## NP_001241645.1 – 60 kDa heat shock protein, mitochondrial, Sus scrofa

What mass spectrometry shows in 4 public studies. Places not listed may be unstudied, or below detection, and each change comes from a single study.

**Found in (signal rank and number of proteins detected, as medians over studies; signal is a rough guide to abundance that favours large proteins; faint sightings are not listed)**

• muscle satellite cells  rank 72 of 2700 (1 study)
• heart  rank 72 of 1300 (2 studies, 66 to 79)
• skeletal muscle (thigh)  rank 100 of 1700 (1 study)
• skeletal muscle (upper arm)  rank 110 of 1600 (1 study)
• skeletal muscle  rank 140 of 1800 (2 studies, 110 to 160)
• biceps femoris muscle  rank 170 of 910 (1 study)
• mandibular alveolar bone  rank 110 of 400 (1 study)
• triceps brachii muscle  rank 190 of 950 (1 study)
• maxillary alveolar bone  rank 240 of 430 (1 study)

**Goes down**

• DMD exon 52 deletion vs wild type, younger than 1 week, in skeletal muscle of domestic pigs: 1.5-fold (n=4)